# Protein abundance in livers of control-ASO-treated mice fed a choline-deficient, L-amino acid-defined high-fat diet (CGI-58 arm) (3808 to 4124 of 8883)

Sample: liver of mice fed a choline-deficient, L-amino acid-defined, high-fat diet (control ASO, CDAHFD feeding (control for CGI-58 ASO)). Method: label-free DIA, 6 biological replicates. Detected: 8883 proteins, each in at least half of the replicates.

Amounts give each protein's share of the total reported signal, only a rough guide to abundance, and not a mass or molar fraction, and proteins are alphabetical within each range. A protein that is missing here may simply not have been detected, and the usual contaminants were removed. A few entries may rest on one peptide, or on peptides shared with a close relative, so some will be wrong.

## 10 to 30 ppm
symbol	protein id
Abcg5	Q99PE8
Adgre1	Q61549
Ago1	Q8CJG1
Alg9	Q8VDI9
Ceacam1/Ceacam2	P31809
Commd7	Q8BG94
Cpsf7	Q8BTV2
Cstf1	Q99LC2
Cyp2j6	O54750
Dtd1	Q9DD18
Ehd2	Q8BH64
Eif4e2	Q8BMB3
Erlec1	Q8VEH8
Ghdc	Q99J23
Gnaq	P21279
Inpp5f	Q8CDA1
Lama5	Q61001
Map7d1	A2AJI0
Mgat1	P27808
Mlx	O08609
Mlxipl	Q99MZ3
Mndal/Ifi205a/Ifi211	D0QMC3
Naaladl2	A0A0N4SUJ3
Nrbp1	Q99J45
Nt5dc1	Q8C5P5
Nup153	E9Q3G8
Oxct1	Q9D0K2
Pdcd2	P46718
Pofut1	Q91ZW2
Pten	O08586
Rnf31	Q924T7
Rpf2	Q9JJ80
Sat2	Q6P8J2
Scamp1	Q8K021
Slc30a1	Q60738
Srd5a1	Q68FF9
Vps11	Q91W86
Wnk1	P83741
Znf638	Q61464

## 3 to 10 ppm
gene	accession
Aaas	P58742
Aak1	Q3UHJ0
Aamp	Q3TJ22
Abhd2	Q9QXM0
Acot11	Q8VHQ9
Adap2	Q8R2V5
Agps	Q8C0I1
Akap13	E9Q394
Alg12	Q8VDB2
Ank3	G5E8K5
Ankrd46	Q8BTZ5
Apbb1ip	Q8R5A3
Apon	G3X9D6
Appl2	Q8K3G9
Arih2	Q9Z1K6
Armcx3	Q8BHS6
Arpin	Q9D0A3
Asb6	Q91ZU1
Asrgl1	Q8C0M9
Atg16l1	Q8C0J2
Atp2b4	Q6Q477
Bcl7b/Bcl7c/Bcl7a	Q921K9
Btaf1	E9QAE3
C1qc	Q02105
C2	P21180
Ca14	Q9WVT6
Ccz1	Q8C1Y8
Cda	P56389
Cdk13	Q69ZA1
Cemip2	Q5FWI3
Cfdp1	O88271
Cgnl1	Q6AW69
Clec1b	Q9JL99
Cln5	Q3UMW8
Cmtr1	Q9DBC3
Cnn2	Q08093
Coch	Q62507
Cog2	Q921L5
Cog3	Q8CI04
Cog7	Q3UM29
Col6a6	Q8C6K9
Comtd1	Q8BIG7
Coq4	Q8BGB8
Cox15	Q8BJ03
Cox7a2l	Q61387
Cpped1	Q8BFS6
Cpsf3	Q9QXK7
Crnkl1	P63154
Cst3	P21460
Ctsh	P49935
Cwc15	Q9JHS9
Cyp4f3	Q99N16
Ddx41	Q91VN6
Degs1	O09005
Dennd5b	A2RSQ0
Dgat2	Q9DCV3
Dhrsx	Q8VBZ0
Dipk2a	Q3USZ8
Dpy30	Q99LT0
Dysf	Q9ESD7
Edem3	Q2HXL6
Elovl5	Q8BHI7
Elp2	Q91WG4
Emg1	O35130
Fam91a1	Q3UVG3
Farp2	Q91VS8
Fars2	Q99M01
Fbxl15	Q91W61
Fibp	Q9JI19
Fmr1	P35922
Fndc3b	Q6NWW9
Fuom	Q8R2K1
Fyttd1	Q91Z49
Gatad2b	Q8VHR5
Gcgr	Q61606
Gdap2	Q9DBL2
Gipc1/Gipc3	Q9Z0G0
Gls	D3Z7P3
Gmds	Q8K0C9
Gnl1	P36916
Golga5	Q9QYE6
Golt1b	Q9CR60
Gpat4	Q8K2C8
Gpkow	Q56A08
Gripap1	Q8VD04
Gstp3	F6RWR5
Gtf2b	P62915
Gtf2e1	Q9D0D5
Gtf3c1	Q8K284
Gtf3c4	Q8BMQ2
Guf1	Q8C3X4
Herpud1	Q9JJK5
Hexim1	Q8R409
Hnrnph3	D3Z3N4
Hspa12a	Q8K0U4
Igfals	P70389
Igkv5-39	A0A075B5M7
Igkv6-17	P01633
Il16	O54824
Il6st	Q00560
Ilrun	Q3TT38
Inpp5b	Q8K337
Ints3	Q7TPD0
Ipo11	Q8K2V6
Irf2bpl	Q8K3X4
Irgq	Q8VIM9
Itprid2	Q922B9
Kcnk10	Q8BUW1
Kif21a	Q9QXL2
Klc1	O88447
Klc2	O88448
Kpna1	Q60960
Kti12	Q9D1R2
Las1l	A2BE28
Ldlrap1	Q8C142
Lemd2	Q6DVA0
Lias	Q99M04
Lman2l	P59481
Lnpep	Q8C129
Lrg1	Q91XL1
Luc7l	Q9CYI4
Luc7l3	Q5SUF2
Maea	Q4VC33
Map2k6	P70236
Map3k20	Q9ESL4
Mbnl1/Mbnl3	Q9JKP5
Mboat7	Q8CHK3
Mcm2	P97310
Mcm6	P97311
Mcrip2	Q9CQB2
Mertk	Q60805
Mgst3	Q9CPU4
Micos13	Q8R404
Mrps14	Q9CR88
Mrps18b	Q99N84
Mtmr1	Q9Z2C4
Mtr	A6H5Y3
Naa38	Q9D2U5
Narf/Ciao3	Q9CYQ7
Nars2	Q8BGV0
Ndufb1	P0DN34
Nfia	Q02780
Nucb2	P81117
Nup160	Q9Z0W3
Nup188	Q6ZQH8
Nup37	Q9CWU9
Nup85	Q8R480
Ovca2	Q9D7E3
Oxr1	Q4KMM3
Pald1	P70261
Parp4	E9PYK3
Pcsk6	F6XJP7
Pdcl	Q9DBX2
Pde3b	Q61409
Pds5a	Q6A026
Pelp1	Q9DBD5
Pex39	Q9D727
Pfn2	Q9JJV2
Pigu	Q8K358
Pitpnc1	Q8K4R4
Pkn1	P70268
Pla2g6	P97819
Plek	Q9JHK5
Plod1	Q9R0E2
Plrg1	Q922V4
Pltp	P55065
Pnpla6	Q3TRM4
Poglut3	G5E897
Poldip3	Q8BG81
Pomt2	Q8BGQ4
Ppic	P30412
Ppie	Q9QZH3
Ppig	A2AR02
Ppwd1	Q8CEC6
Prkag2	Q91WG5
Prorsd1	Q9D820
Prox1	P48437
Prpf39	Q8K2Z2
Prxl2b	Q9DB60
Ptgr1	Q91YR9
Ptprk/Ptprm	P35822
Pxk	Q8BX57
Q8C3W1	Q8C3W1
Rab22a/Rab31	P35285
Rab3d	P35276
Rabac1	Q9Z0S9
Raf1	Q99N57
Rasa1	E9PYG6
Rbks	Q8R1Q9
Rbm22	Q8BHS3
Rbm26	Q6NZN0
Rcn2	Q8BP92
Retreg3	Q9CQV4
Rft1	Q8C3B8
Riox2	Q8CD15
Rnf181	Q9CY62
Rnf214	Q8BFU3
Rnf7	Q9WTZ1
Rngtt	O55236
Rock2	P70336
Rpl34	Q9D1R9
Rpp30	O88796
Rras2	P62071
RtcA	Q9D7H3
Sdf4	Q61112
Sdsl	Q8R238
Selenok	Q9JLJ1
Sgk2	Q9QZS5
Shank3	Q4ACU6
Sidt2	Q8CIF6
Siglec1	Q62230
Sik3	Q6P4S6
Slc27a1	Q60714
Slc43a1	Q8BSM7
Slc44a2	Q8BY89
Sltm	Q8CH25
Smad5	P97454
Smarca2/Smarca4	Q6DIC0
Smarce1	O54941
Smpd1	Q04519
Smpd2	O70572
Spast	Q9QYY8
Srxn1	Q9D975
Stx6	Q9JKK1
Stx8	O88983
Svil	Q8K4L3
Syne1	Q6ZWR6
Synrg	Q5SV85
Tbc1d17	Q8BYH7
Tbc1d24	Q3UUG6
Tcof1	O08784
Thoc7	Q7TMY4
Thyn1	Q91YJ3
Timd4	Q6U7R4
Tlcd1	Q99JT6
Tm9sf1	Q9DBU0
Tmem143	Q8VD26
Tmem256	Q5F285
Tom1l2	Q5SRX1
Tp53rkb	Q99PW4
Tppp	Q7TQD2
Trafd1	Q3UDK1
Trappc12	Q8K2L8
Triap1	Q9D8Z2
Trim12c	D3Z3L3
Trim21	Q62191
Trip10	Q8CJ53
Trmt10c	Q3UFY8
Trmu	Q9DAT5
Tsc1	Q9EP53
Ttc7a	Q8BGB2
Tubb1	A2AQ07
Ube2q1	Q7TSS2
Ube2v1	Q9CZY3
Ubl4a	P21126
Unc93b1	Q8VCW4
Uprt	B1AVZ0
Uqcc2	Q9CQY6
Usp19	Q3UJD6
Usp33	Q8R5K2
Usp8	Q80U87
Utp15	Q8C7V3
Vav2	Q60992
Vcam1	P29533
Vps16	Q920Q4
Vps4a	Q8VEJ9
Vwf	Q8CIZ8
Washc4	Q3UMB9
Wdr26	Q8C6G8
Wdr45b	Q9CR39
Wdr5	P61965
Wdr81	Q5ND34
Xpo5	Q924C1
Ybx3	Q9JKB3
Ythdf2	Q91YT7
Zfyve19	Q9DAZ9
Zhx3	Q8C0Q2
Zw10	O54692